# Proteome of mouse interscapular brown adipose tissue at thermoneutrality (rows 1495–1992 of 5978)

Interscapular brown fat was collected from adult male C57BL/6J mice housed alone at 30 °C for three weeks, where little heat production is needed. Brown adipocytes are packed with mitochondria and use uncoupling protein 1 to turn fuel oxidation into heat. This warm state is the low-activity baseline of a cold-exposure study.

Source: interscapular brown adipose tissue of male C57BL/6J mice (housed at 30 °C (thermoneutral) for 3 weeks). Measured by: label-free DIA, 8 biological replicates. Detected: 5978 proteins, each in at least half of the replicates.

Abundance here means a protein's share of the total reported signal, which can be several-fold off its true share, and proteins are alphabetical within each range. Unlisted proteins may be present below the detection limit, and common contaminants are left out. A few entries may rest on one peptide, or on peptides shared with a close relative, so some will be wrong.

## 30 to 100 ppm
gene_name	accession
Aars1	Q8BGQ7
Aarsd1	Q3THG9
Abcd2	Q61285
Abcd3	P55096
Ablim1	Q8K4G5
Acp5	Q05117
Actr1b	Q8R5C5
Adgre5	Q9Z0M6
Adissp	Q9D1K7
Adsl	P54822
Agt	P11859
Aimp1	P31230
Akap12	Q9WTQ5
Akr1b7	P21300
Akt2	Q60823
Aldh1a1	P24549
Aldh3a2	P47740
Aldh7a1	Q9DBF1
Ambp	Q07456
Ap1b1/Ap2b1	O35643
Ap1g1	P22892
Apeh	Q8R146
Aqp7	O54794
Arcn1	Q5XJY5
Arl8b	Q9CQW2
Arpc1b	Q9WV32
Arpc2	Q9CVB6
Arsb	P50429
Asns	Q61024
Aspa	Q8R3P0
Atad1	Q9D5T0
Atg3	Q9CPX6
Atp6v0d1	P51863
Atp6v1g1	Q9CR51
Atp6v1h	Q8BVE3
Atxn2	O70305
Azgp1	Q64726
Bag3	Q9JLV1
Bag6	Q9Z1R2
Baz1b	Q9Z277
Bckdk	O55028
Bcs1l	Q9CZP5
Brms1	Q99N20
Btnl9	Q8BJE2
Cab39l	Q9DB16
Cacybp	Q9CXW3
Cap1	P40124
Card19	Q9D1I2
Cbx3	P23198
Ccar1	Q8CH18
Ccdc47	Q9D024
Ccdc51	Q3URS9
Cd47	Q61735
Cd59a	O55186
Cd93	O89103
Cdc37	Q61081
Cdv3	Q4VAA2
Cers2	Q924Z4
Cfb	P04186
Cfi	Q61129
Chmp4b	Q9D8B3
Chmp7	Q8R1T1
Ciapin1	Q8WTY4
Ckap4	Q8BMK4
Clec3b	P43025
Clgn	P52194
Clint1	Q99KN9
Clpb	Q60649
Cnn1	Q08091
Cnn3	Q9DAW9
Coch	Q62507
Col14a1	Q80X19
Copb2	O55029
Cope	O89079
Cops4	O88544
Cops6	O88545
Cops8	Q8VBV7
Coq4	Q8BGB8
Coro1b	Q9WUM3
Cox17	P56394
Cox20	Q9D7J4
Cox7a2l	Q61387
Cpa3	P15089
Cpne1	Q8C166
Cpne3	Q8BT60
Cpq	Q9WVJ3
Creld1	Q91XD7
Crkl	P47941
Cryab	P23927
Cryl1	Q99KP3
Cryzl2	Q3UNZ8
Cst3	P21460
Cxadr	P97792
Cyb5d2	Q5SSH8
Cyp2d11	P24457
Cyp2e1	Q05421
Cyrib	Q921M7
Dap3	Q9ER88
Dbnl	Q62418
Dctn1	O08788
Dctn3	Q9Z0Y1
Dctn6	Q9WUB4
Dctpp1	Q9QY93
Ddb1	Q3U1J4
Ddx39b	Q9Z1N5
Ddx6	P54823
Des	P31001
Dhrs1	Q99L04
Dhrs11	Q3U0B3
Dhx9	O70133
Dlg1	Q811D0
Dnaja2	Q9QYJ0
Dnajb11	Q99KV1
Dnajc11	Q5U458
Dnajc19	Q9CQV7
Dnm1/Dnm2	P39053
Dnm3	Q8BZ98
Dpy30	Q99LT0
Dut	Q9CQ43
Dync1li1	Q8R1Q8
Dynll1	P63168
Echdc2	Q3TLP5
Ecm1	Q61508
Efhd2	Q9D8Y0
Efnb1	P52795
Ehd4/Ehd3/Ehd1	Q9EQP2
Ehhadh	Q9DBM2
Eif2s1	Q6ZWX6
Eif2s3x/Eif2s3y	Q9Z0N1
Eif3b	Q8JZQ9
Eif3c	Q8R1B4
Eif3e	P60229
Eif3g	Q9Z1D1
Eif4a1	P60843
Eif4e	P63073
Eif4g2	Q62448
Emc1	Q8C7X2
Emc7	Q9EP72
Eno2	P17183
Enpep	P16406
Enpp4	Q8BTJ4
Entpd1	P55772
Eps15l1	Q60902
Ermp1	Q3UVK0
Esyt2	Q3TZZ7
Ewsr1	Q61545
Fabp1	P12710
Fermt2	Q8CIB5
Fhl3	Q9R059
Flad1	Q8R123
Flot1	O08917
Gale	Q8R059
Galk1	Q9R0N0
Gart	Q64737
Gbp2	Q9Z0E6
Gcn1	E9PVA8
Gfm2	Q8R2Q4
Gna13	P27601
Gnai1/Gnai2/Gnao1/…	B2RSH2
Gnao1	P18872
Gng7	Q61016
Gns	Q8BFR4
Gorasp2	Q99JX3
Gphn	Q8BUV3
Gpihbp1	Q9D1N2
Gspt1	Q8R050
Gsr	P47791
Gstm5	P48774
Gstt2	Q61133
Gypc	Q78HU7
Gys2/Gys1	Q8VCB3
H1-1	P43275
Hars2	Q99KK9
Hbb-bh0/Hbb-bh1	P04443
Hck/Lyn/Yes1	P08103
Hdhd3	Q9CYW4
Hk1	P17710
Hmgn2	P09602
Hnrnpl	Q8R081
Hnrnpul2	Q00PI9
Hp1bp3	Q3TEA8
Hscb	Q8K3A0
Hspa12b	Q9CZJ2
Hspa4l	P48722
Hspb6	Q5EBG6
Htatip2	Q9Z2G9
Huwe1	Q7TMY8
Idi1	P58044
Igbp1	Q61249
Ighg2b	P01867
Ilf2	Q9CXY6
Ilk	O55222
Impa2	Q91UZ5
Impdh2/Impdh1	P24547
Inhca	Q9DBD0
Ipo5	Q8BKC5
Isca1	Q9D924
Iscu	Q9D7P6
Isoc2b	Q9DCC7
Itih1	Q61702
Itih2	Q61703
Itpr2	Q9Z329
Itsn1	Q9Z0R4
Jchain	P01592
Kank3	Q9Z1P7
Kars1	Q99MN1
Kdm1a	Q6ZQ88
Khdrbs1	Q60749
Kif5b	Q61768
Kit/Pdgfrb/Flt4/…	P05532
Kpna4/Kpna3	O35343
Kyat1	Q8BTY1
L3hypdh	Q9CXA2
Lamp1	P11438
Lbr	Q3U9G9
Lgals12	Q91VD1
Lims1	Q99JW4
Lipa	Q9Z0M5
Lpcat3	Q91V01
Lpin1	Q91ZP3
Lpl	P11152
Lpp	Q8BFW7
Lrrc47	Q505F5
Lsm7	Q9CQQ8
Lta4h	P24527
Ltf	P08071
Maip1	Q8BHE8
Man2a1	P27046
Map3k3	Q61084
Mapk1	P63085
Mapk3	Q63844
Mapre1/Mapre3	Q61166
Mapt	P10637
Marcks	P26645
Mat2a	Q3THS6
Matr3	Q8K310
Mbnl2/Mbnl1	Q8C181
Mcat	Q8R3F5
Mcfd2	Q8K5B2
Mdp1	Q9D967
Me3	Q8BMF3
Memo1	Q91VH6
Mesd	Q9ERE7
Metap2	O08663
Mettl26	Q9DCS2
Mfap5	Q9QZJ6
Mff	Q6PCP5
Micos10	Q7TNS2
Miga2	Q8BK03
Mipep	A6H611
Mmaa	Q8C7H1
Mme	Q61391
Mob1b/Mob1a	Q8BPB0
Mrc1	Q61830
Mrpl13	Q9D1P0
Mrpl14	Q9D1I6
Mrpl15	Q9CPR5
Mrpl16	Q99N93
Mrpl18	Q9CQL5
Mrpl19	Q9D338
Mrpl21	Q9D1N9
Mrpl22	Q8BU88
Mrpl23	O35972
Mrpl32	Q9DCI9
Mrpl34	Q99N91
Mrpl4	Q9DCU6
Mrpl47	Q8K2Y7
Mrpl54	Q9CPW3
Mrpl55	Q9CZ83
Mrps18b	Q99N84
Mrps25	Q9D125
Mrps26	Q80ZS3
Mrps27	Q8BK72
Mrps30	Q9D0G0
Mrps34	Q9JIK9
Mrps35	Q8BJZ4
Mrps5	Q99N87
Mrps6	P58064
Mtap	Q9CQ65
Mtdh	Q80WJ7
Mthfd2l	D3YZG8
Mup1/Mup2	P11588
Mycbp	Q9EQS3
Myg1	Q9JK81
Myh1	Q5SX40
Myh14	Q6URW6
Myl3	P09542
Myl4/Myl3	P09541
Myo9b	Q9QY06
Myoz1	Q9JK37
Naa15	Q80UM3
Naaa	Q9D7V9
Nadk2	Q8C5H8
Nans	Q99J77
Napb/Napa	P28663
Napg	Q9CWZ7
Naprt	Q8CC86
Ndrg3	Q9QYF9
Ndufa1	O35683
Ndufaf7	Q9CWG8
Nfs1	Q9Z1J3
Niban1	Q3UW53
Nln	Q91YP2
Nono	Q99K48
Npepl1	Q6NSR8
Npepps	Q11011
Nsf	P46460
Nt5c	Q9JM14
Nudt19	P11930
Nudt8	Q9CR24
Orm1	Q60590
Orm2/Orm1	P07361
Otub1	Q7TQI3
Oxa1l	Q8BGA9
Oxnad1	Q8VE38
Oxsm	Q9D404
Pacsin2	Q9WVE8
Palm	Q9Z0P4
Pcyt1a	P49586
Pdcd4	Q61823
Pdcd6ip	Q9WU78
Pde12	Q3TIU4
Pde3b	Q61409
Pdlim3	O70209
Pdlim5	Q8CI51
Pdlim7	Q3TJD7
Pea15	Q62048
Pex14	Q9R0A0
Pfdn1	Q9CWM4
Pfdn2	O70591
Plaa	P27612
Pm20d1	Q8C165
Pnpla8	Q8K1N1
Pnpt1	Q8K1R3
Poldip2	Q91VA6
Ppm1b	P36993
Ppm1g	Q61074
Ppp1r12a	Q9DBR7
Ppp2r2a/Ppp2r2d	Q6P1F6
Ppp3ca	P63328
Ppp3cb/Ppp3ca	P48453
Ppt1	O88531
Prep	Q9QUR6
Prkar1a	Q9DBC7
Prodh	Q9WU79
Prps1	Q9D7G0
Prx	O55103
Psip1	Q99JF8
Psmb3	Q9R1P1
Psmb8	P28063
Psmc2	P46471
Psmc5	P62196
Psmd12	Q9D8W5
Psmd13	Q9WVJ2
Psmd2	Q8VDM4
Psmd3	P14685
Psmd4	O35226
Psmd5	Q8BJY1
Psmd6	Q99JI4
Psmd7	P26516
Psmd9	Q9CR00
Pspc1	Q8R326
Ptbp1	P17225
Ptprg	Q05909
Puf60	Q3UEB3
Pxn	Q8VI36
Pyurf	Q9D1C3
Qars1	Q8BML9
Rab1b	Q9D1G1
Rab35	Q6PHN9
Rab5a	Q9CQD1
Rab6a/Rab6b	P35279
Rab9a	Q9R0M6
Rabif	Q91X96
Rad23b	P54728
Ralb	Q9JIW9
Rangap1	P46061
Rassf8	Q8CJ96
Rbm8a	Q9CWZ3
Rcn3	Q8BH97
Rdh14	Q9ERI6
Rdx	P26043
Rhoa	Q9QUI0
Rhog	P84096
Romo1	P60603
Rpl18a	P62717
Rpl24	Q8BP67
Rpl29	P47915
Rpl34	Q9D1R9
Rpl35	Q6ZWV7
Rps27l	Q6ZWY3
Rps29	P62274
Rrbp1	Q99PL5
Rtcb	Q99LF4
Ruvbl1	P60122
Rwdd1	Q9CQK7
Scfd1	Q8BRF7
Sco2	Q8VCL2
Scpep1	Q920A5
Scrn2	Q8VCA8
Sdhaf4	Q8BTE0
Sec16a	E9QAT4
Sec31a	Q3UPL0
Selenoo	Q9DBC0
Selenop	P70274
Sephs1	Q8BH69
Septin8	Q8CHH9
Serpina3n	Q91WP6
Serpina6	Q06770
Serpinb6	Q60854
Sf1	Q64213
Sfxn5	Q925N0
Sgcb	P82349
Sgcd	P82347
Sgpl1	Q8R0X7
Sh3gl1	Q62419
Sh3kbp1	Q8R550
Shmt2	Q9CZN7
Slc25a46	Q9CQS4
Slc36a2	Q8BHK3
Slc3a2	P10852
Snca/Sncb	O55042
Snd1	Q78PY7
Snrnp70	Q62376
Snrpa	Q62189
Snrpd2	P62317
Snrpg	P62309
Snx12	O70493
Snx5	Q9D8U8
Sorbs3	Q9R1Z8
Sort1	Q6PHU5
Spart	Q8R1X6
Spcs1	Q9D958
Spg7	Q3ULF4
Srl	Q7TQ48
Srsf7	Q8BL97
Ssb	P32067
Ssr4	Q62186
Stat1	P42225
Stub1	Q9WUD1
Stx6	Q9JKK1
Stx7	O70439
Sugt1	Q9CX34
Supv3l1	Q80YD1
Surf1	P09925
Synm	Q70IV5
Taf2	Q8C176
Tax1bp3	Q9DBG9
Tbc1d4	Q8BYJ6
Tbl2	Q9R099
Tdrkh	Q80VL1
Thop1	Q8C1A5
Thy1	P01831
Timm22	Q9CQ85
Tiprl	Q8BH58
Tjp1	P39447
Tln2	Q71LX4
Tma7	Q8K003
Tmco1	Q921L3
Tmem126b	Q9D1R1
Tmlhe	Q91ZE0
Tmod1/Tmod3/Tmod2	P49813
Tmsb4x/Tmsb10	P20065
Tmx3	Q8BXZ1
Tnks1bp1	P58871
Tom1l2	Q5SRX1
Tomm22	Q9CPQ3
Tpd52	Q62393
Tpp1	O89023
Tpp2	Q64514
Tra2b	P62996
Trappc3	O55013
Trmt112	Q9DCG9
Tsn	Q62348
Ttn	A2ASS6
Tubb6/Tubb3	Q922F4
Txndc12	Q9CQU0
Txndc5	Q91W90
U2af2	P26369
Ube2b	P63147
Ube3a	O08759
Ubxn2b	Q0KL01
Uchl1	Q9R0P9
Uggt1	Q6P5E4
Uqcc3	Q8K2T4
Uqcc4	Q6RUT7
Uqcc6	Q8BTC1
Uso1	Q9Z1Z0
Vma21	Q78T54
Vps29	Q9QZ88
Wasf2	Q8BH43
Yars1	Q91WQ3
Yars2	Q8BYL4
Yme1l1	O88967
Znf207	Q9JMD0
Zng1	Q8VEH6
Zpr1	Q62384
Zyx	Q62523